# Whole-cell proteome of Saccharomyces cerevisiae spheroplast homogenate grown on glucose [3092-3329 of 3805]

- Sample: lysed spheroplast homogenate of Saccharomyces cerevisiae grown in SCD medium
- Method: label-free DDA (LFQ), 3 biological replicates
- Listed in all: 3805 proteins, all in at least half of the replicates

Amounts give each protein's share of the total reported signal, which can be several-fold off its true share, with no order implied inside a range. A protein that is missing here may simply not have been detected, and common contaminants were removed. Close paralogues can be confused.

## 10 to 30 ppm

| symbol | name |
| --- | --- |
| ABZ2 | Aminodeoxychorismate lyase |
| ACK1 | Activator of C kinase protein 1 |
| ADA2 | SAGA complex subunit ADA2 |
| AGE1 | ADP-ribosylation factor GTPase-activating protein effector protein 1 |
| AIR2 | Protein AIR2 |
| ALG3 | Dol-P-Man:Man(5)GlcNAc(2)-PP-Dol alpha-1,3-mannosyltransferase |
| ATE1 | Arginyl-tRNA--protein transferase 1 |
| ATG21 | Autophagy-related protein 21 |
| ATP25 | ATPase synthesis protein 25, mitochondrial |
| ATS1 | Protein KTI13 |
| AVO1 | Target of rapamycin complex 2 subunit AVO1 |
| AVT4 | Vacuolar amino acid transporter 4 |
| BCD1 | Box C/D snoRNA protein 1 |
| BER1 | SRR1-like protein BER1 |
| BRL1 | Nucleus export protein BRL1 |
| BUD2 | Inhibitory regulator protein BUD2/CLA2 |
| BUD32 | EKC/KEOPS complex subunit BUD32 |
| BUR6 | Negative cofactor 2 complex subunit alpha |
| CAF40 | Protein CAF40 |
| CBP4 | Assembly factor CBP4 |
| CCL1 | Cyclin CCL1 |
| CDC25 | Cell division control protein 25 |
| CDC4 | Cell division control protein 4 |
| CEP3 | Centromere DNA-binding protein complex CBF3 subunit B |
| CMC1 | COX assembly mitochondrial protein |
| COQ3 | Ubiquinone biosynthesis O-methyltransferase, mitochondrial |
| COQ4 | Ubiquinone biosynthesis protein COQ4, mitochondrial |
| COQ6 | Ubiquinone biosynthesis monooxygenase COQ6, mitochondrial |
| COX20 | Cytochrome c oxidase assembly protein COX20, mitochondrial |
| COX5B | Cytochrome c oxidase subunit 5B, mitochondrial |
| CST6 | ATF/CREB activator 2 |
| CUL3 | Cullin-3 |
| DAD2 | DASH complex subunit DAD2 |
| DEP1 | Transcriptional regulatory protein DEP1 |
| DID4 | DOA4-independent degradation protein 4 |
| DLS1 | Protein DLS1 |
| DML1 | Protein DML1 |
| DOT6 | Transcriptional regulatory protein DOT6 |
| DUG3 | Probable glutamine amidotransferase DUG3 |
| DUO1 | DASH complex subunit DUO1 |
| ECM21 | Protein ECM21 |
| EDC1 | Enhancer of mRNA-decapping protein 1 |
| ENB1 | Siderophore iron transporter ENB1 |
| EOS1 | N-glycosylation protein EOS1 |
| FAD1 | Flavin adenine dinucleotide synthase |
| FAP1 | FKBP12-associated protein 1 |
| FEX2/FEX1 | Fluoride export protein 2 |
| FMN1 | Riboflavin kinase |
| FMP46 | Putative redox protein FMP46, mitochondrial |
| FTH1 | Iron transporter FTH1 |
| FZF1 | Zinc finger protein FZF1 |
| GCN5 | Histone acetyltransferase GCN5 |
| GDH2 | NAD-specific glutamate dehydrogenase |
| GEM1 | Mitochondrial Rho GTPase 1 |
| GGA1 | ADP-ribosylation factor-binding protein GGA1 |
| GID8 | GID complex subunit 8 |
| GIP4 | GLC7-interacting protein 4 |
| GLN3 | Nitrogen regulatory protein GLN3 |
| GLO4 | Hydroxyacylglutathione hydrolase, mitochondrial |
| GPH1 | Glycogen phosphorylase |
| GPI11 | Glycosylphosphatidylinositol anchor biosynthesis protein 11 |
| GWT1 | GPI-anchored wall transfer protein 1 |
| GYP8 | GTPase-activating protein GYP8 |
| HAA1 | Transcriptional activator HAA1 |
| HDA3 | HDA1 complex subunit 3 |
| HOL1 | Protein HOL1 |
| HPC2 | Histone promoter control protein 2 |
| HRD3 | ERAD-associated E3 ubiquitin-protein ligase component HRD3 |
| HST1 | NAD-dependent protein deacetylase HST1 |
| IBA57 | Iron-sulfur cluster assembly factor IBA57, mitochondrial |
| IBD2 | Protein IBD2 |
| IES6 | Chromatin-remodeling complex subunit IES6 |
| IML1 | Vacuolar membrane-associated protein IML1 |
| JJJ1 | J protein JJJ1 |
| JLP2 | Protein JLP2 |
| KIN3 | Serine/threonine-protein kinase KIN3 |
| KIN4 | Serine/threonine-protein kinase KIN4 |
| KTR7 | Probable mannosyltransferase KTR7 |
| LDH1 | Lipid droplet hydrolase 1 |
| LDO16 | Lipid droplet organization protein LDO16 |
| LMO1 | ELMO family protein LMO1 |
| MAK31 | N-alpha-acetyltransferase 38, NatC auxiliary subunit |
| MCM16 | Inner kinetochore subunit MCM16 |
| MCT1 | Malonyl CoA-acyl carrier protein transacylase, mitochondrial |
| MDL1 | ATP-dependent permease MDL1, mitochondrial |
| MDV1 | Mitochondrial division protein 1 |
| MEC1 | Serine/threonine-protein kinase MEC1 |
| MED2 | Mediator of RNA polymerase II transcription subunit 2 |
| MED7 | Mediator of RNA polymerase II transcription subunit 7 |
| MGA2 | Protein MGA2 |
| MGL2 | Monoacylglycerol lipase |
| MIG1 | Regulatory protein MIG1 |
| MIX17 | Mitochondrial intermembrane space cysteine motif-containing protein MIX17 |
| MMP1 | S-methylmethionine permease 1 |
| MNL1 | ER degradation-enhancing alpha-mannosidase-like protein 1 |
| MPC3 | Mitochondrial pyruvate carrier 3 |
| MPS3 | Spindle pole body assembly component MPS3 |
| MRP10 | Small ribosomal subunit protein mS37 |
| MRPL39 | Large ribosomal subunit protein bL33m |
| MRX3 | MIOREX complex component 3 |
| MSB1 | Morphogenesis-related protein MSB1 |
| MSH1 | DNA mismatch repair protein MSH1, mitochondrial |
| MSK1 | Lysine--tRNA ligase, mitochondrial |
| MSL5 | Branchpoint-bridging protein |
| MUD1 | U1 small nuclear ribonucleoprotein A |
| NAT2 | Putative N-terminal acetyltransferase 2 |
| NCA2 | Nuclear control of ATPase protein 2 |
| NHA1 | Na(+)/H(+) antiporter |
| NMD2 | Nonsense-mediated mRNA decay protein 2 |
| NNF2 | Protein NNF2 |
| NOP19 | Nucleolar protein 19 |
| NPP1 | Ectonucleotide pyrophosphatase/phosphodiesterase 1 |
| NSE3 | Non-structural maintenance of chromosome element 3 |
| NUD1 | Protein NUD1 |
| OCA4 | Protein OCA4 |
| OMA1 | Mitochondrial metalloendopeptidase OMA1 |
| OPY2 | Protein OPY2 |
| PAD1 | Flavin prenyltransferase PAD1, mitochondrial |
| PAH1 | Phosphatidic acid phosphohydrolase 1 |
| PAN2 | PAN2-PAN3 deadenylation complex catalytic subunit PAN2 |
| PDR1 | Transcription factor PDR1 |
| PET117 | Protein PET117, mitochondrial |
| PEX1 | Peroxisomal ATPase PEX1 |
| PEX13 | Peroxisomal membrane protein PEX13 |
| PEX30 | Peroxisomal membrane protein PEX30 |
| PFS2 | Polyadenylation factor subunit 2 |
| PGD1 | Mediator of RNA polymerase II transcription subunit 3 |
| PGM2 | Phosphoglucomutase 2 |
| PIB2 | Glutamine sensor PIB2 |
| PIN2 | [PSI+] induction protein 2 |
| POP4 | RNases MRP/P 32.9 kDa subunit |
| POP7 | Ribonucleases P/MRP protein subunit POP7 |
| PRP2 | Pre-mRNA-splicing factor ATP-dependent RNA helicase-like protein PRP2 |
| PSH1 | RING finger protein PSH1 |
| PSK1 | Serine/threonine-protein kinase PSK1 |
| PTI1 | Protein PTI1 |
| PTP1 | Tyrosine-protein phosphatase 1 |
| PTP3 | Tyrosine-protein phosphatase 3 |
| PZF1 | Transcription factor IIIA |
| RAD5 | DNA repair protein RAD5 |
| RAX2 | Bud site selection protein RAX2 |
| RCO1 | Transcriptional regulatory protein RCO1 |
| RCY1 | Recyclin-1 |
| RGA1 | Rho-type GTPase-activating protein 1 |
| RHB1 | GTP-binding protein RHB1 |
| RIC1 | Guanine nucleotide exchange factor subunit RIC1 |
| RIT1 | tRNA A64-2'-O-ribosylphosphate transferase |
| RNH1 | Ribonuclease H |
| RNH201 | Ribonuclease H2 subunit A |
| RNH203 | Ribonuclease H2 subunit C |
| RTG1 | Retrograde regulation protein 1 |
| RTG3 | Retrograde regulation protein 3 |
| SAP30 | Transcriptional regulatory protein SAP30 |
| SAY1 | Steryl acetyl hydrolase 1 |
| SCC2 | Sister chromatid cohesion protein 2 |
| SEA4 | SEH-associated protein 4 |
| SEN15 | tRNA-splicing endonuclease subunit SEN15 |
| SGF29 | SAGA complex subunit SGF29 |
| SIR3 | Regulatory protein SIR3 |
| SLS1 | Sigma-like sequence protein 1, mitochondrial |
| SLY41 | Uncharacterized transporter SLY41 |
| SMC4 | Structural maintenance of chromosomes protein 4 |
| SMC6 | Structural maintenance of chromosomes protein 6 |
| SMX2 | Small nuclear ribonucleoprotein G |
| SMX3 | Small nuclear ribonucleoprotein F |
| SNF5 | SWI/SNF chromatin-remodeling complex subunit SNF5 |
| SOG2 | Leucine-rich repeat-containing protein SOG2 |
| SPC34 | DASH complex subunit SPC34 |
| SSE2 | Heat shock protein homolog SSE2 |
| STE13 | Dipeptidyl aminopeptidase A |
| STE50 | Protein STE50 |
| STP22 | Suppressor protein STP22 of temperature-sensitive alpha-factor receptor and arginine permease |
| STR2 | Cystathionine gamma-synthase |
| STR3 | Cystathionine beta-lyase |
| SUR1 | Mannosyl phosphorylinositol ceramide synthase SUR1 |
| SWC5 | SWR1-complex protein 5 |
| SWI1 | SWI/SNF chromatin-remodeling complex subunit SWI1 |
| TAF11 | Transcription initiation factor TFIID subunit 11 |
| TAF13 | Transcription initiation factor TFIID subunit 13 |
| TAF3 | Transcription initiation factor TFIID subunit 3 |
| TDA10 | Probable ATP-dependent kinase TDA10 |
| TFB6 | General transcription and DNA repair factor IIH subunit TFB6 |
| TFC4 | Transcription factor tau 131 kDa subunit |
| TGL4 | Triacylglycerol lipase 4 |
| THG1 | tRNA(His) guanylyltransferase |
| THI6 | Thiamine biosynthetic bifunctional enzyme |
| TMN3 | Transmembrane 9 superfamily member 3 |
| TMT1 | Trans-aconitate 3-methyltransferase |
| TOR2 | Serine/threonine-protein kinase TOR2 |
| TPO4 | Polyamine transporter 4 |
| TRI1 | Protein TRI1 |
| TRM12 | tRNA wybutosine-synthesizing protein 2 |
| TRS23 | Trafficking protein particle complex subunit 23 |
| UBC8 | Ubiquitin-conjugating enzyme E2-24 kDa |
| UBP13 | Ubiquitin carboxyl-terminal hydrolase 13 |
| UFO1 | Ubiquitin ligase complex F-box protein UFO1 |
| UGO1 | Mitochondrial fusion and transport protein UGO1 |
| UNG1 | Uracil-DNA glycosylase |
| USE1 | Protein transport protein USE1 |
| VAM6 | Vacuolar morphogenesis protein 6 |
| VHS2 | Protein VHS2 |
| VIR1 | Protein virilizer |
| VPS16 | Vacuolar protein sorting-associated protein 16 |
| VPS28 | Vacuolar protein sorting-associated protein 28 |
| VPS52 | Vacuolar protein sorting-associated protein 52 |
| VTH2/VTH1 | VPS10 homolog 2 |
| WTM2 | Transcriptional modulator WTM2 |
| YAK1 | Dual specificity protein kinase YAK1 |
| YAP1801 | Clathrin coat assembly protein AP180A |
| YAP3 | AP-1-like transcription factor YAP3 |
| YDL180W | Uncharacterized membrane protein YDL180W |
| YDR381C-A | Uncharacterized mitochondrial outer membrane protein YDR381C-A |
| YDR391C | Uncharacterized protein YDR391C |
| YDR415C | Probable aminopeptidase YDR415C |
| YGR021W | Probable transcriptional regulatory protein HAH1 |
| YHR097C | Uncharacterized protein YHR097C |
| YIH1 | Protein IMPACT homolog |
| YJU2 | Splicing factor YJU2 |
| YML018C | Uncharacterized vacuolar membrane protein YML018C |
| YML119W | Uncharacterized protein YML119W |
| YNR040W | Uncharacterized protein YNR040W |
| YOR1 | Oligomycin resistance ATP-dependent permease YOR1 |
| YOR111W | dTTP/UTP pyrophosphatase |
| YSC83 | UPF0744 protein YSC83 |
| YTA6 | Probable 26S proteasome subunit YTA6 |
| ZRG17 | Protein ZRG17 |

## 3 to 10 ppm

| gene | protein name |
| --- | --- |
| ARO10 | Transaminated amino acid decarboxylase |
| ATP10 | Mitochondrial ATPase complex subunit ATP10 |
| CCM1 | Mitochondrial 15S rRNA processing factor CCM1 |
| KIP3 | Kinesin-like protein KIP3 |
| MPE1 | Protein MPE1 |
| PRP28 | Pre-mRNA-splicing ATP-dependent RNA helicase PRP28 |
| PUF2 | mRNA-binding protein PUF2 |
| SAW1 | Single-strand annealing weakened protein 1 |
| SUS1 | SAGA complex subunit SUS1 |
| TCA17 | TRAPP-associated protein TCA17 |
| TSC11 | Target of rapamycin complex 2 subunit TSC11 |
| YMR087W | Probable ADP-ribose 1''-phosphate phosphatase YML087W |